Anionic metabolites in feces of germ-free C57BL/6 mice

Germ-free C57BL/6 mice were raised in sterile isolators and had no gut microbes; their sterility was checked regularly by culture and microscopy. Freeze-dried feces were extracted with methanol, water and chloroform and analysed by capillary electrophoresis time-of-flight mass spectrometry. This panel mainly covers carboxylic acids, sugar phosphates and nucleotides. These mice are the microbe-free baseline for animals colonized with single bacteria or a Clostridia consortium.

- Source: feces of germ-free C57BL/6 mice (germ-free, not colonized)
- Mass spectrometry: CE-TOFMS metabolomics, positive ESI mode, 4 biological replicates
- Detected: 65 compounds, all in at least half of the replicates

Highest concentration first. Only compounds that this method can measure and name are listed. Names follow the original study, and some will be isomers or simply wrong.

1. Lactic acid
2. Citric acid
3. 3-Phenylpropionic acid
4. Gluconic acid
5. Glucuronic acid
6. Glycolic acid
7. Quinic acid
8. Taurocholic acid
9. cis-Aconitic acid
10. 2-Oxoglutaric acid
11. Isethionic acid
12. Shikimic acid
13. Threonic acid
14. 4-Methyl-2-oxopentanoic acid
15. 3-Ureidopropionic acid
16. Succinic acid
17. Uric acid
18. Glutaric acid
19. Isocitric acid
20. S-Sulfocysteine
21. Phenyllactic acid
22. Pyruvic acid
23. 5-Oxoproline
24. N-Acetyl-beta-alanine
25. 3-(2-Hydroxyphenyl)propanoic acid
26. 2-Oxoadipic acid
27. Glucaric acid
28. Glyceric acid
29. Malic acid
30. Phenylpyruvic acid
31. Malonic acid
32. trans-Aconitic acid
33. 3-Hydroxy-3-methylglutaric acid
34. Adipic acid
35. Mucic acid
36. 2-Oxoisovaleric acid
37. Hippuric acid
38. 2-Hydroxyglutaric acid — found in 3 of 4
39. Orotic acid
40. 4-Hydroxymandelic acid — found in 3 of 4
41. 3-Hydroxybutyric acid
42. Ferulic acid
43. 2-Hydroxypentanoic acid
44. N-Acetylglutamic acid
45. N-Acetylaspartic acid
46. Glycerol 3-phosphate
47. Citramalic acid
48. Levulinic acid
49. Pimelic acid
50. Isovaleric acid
51. Methyl sulfate
52. Fumaric acid
53. Citraconic acid
54. Quinolinic acid
55. Azelaic acid
56. Cysteic acid
57. 2-Hydroxybutyric acid
58. 2-Hydroxyphenylacetic acid
59. 4-Acetylbutyric acid
60. 2-Hydroxyisobutyric acid
61. Valeric acid — found in 3 of 4
62. 2-Isopropylmalic acid
63. Itaconic acid
64. Carbamoylaspartic acid — found in 2 of 4
65. Sebacic acid

Lactic acid is the most abundant compound here. Plant-derived quinic and shikimic acids are present, as is glucuronic acid, which fits dietary and host compounds that no microbes are breaking down. Taurocholic acid is detected while cholic acid is not, as expected when there are no bacterial bile salt hydrolases to deconjugate bile acids.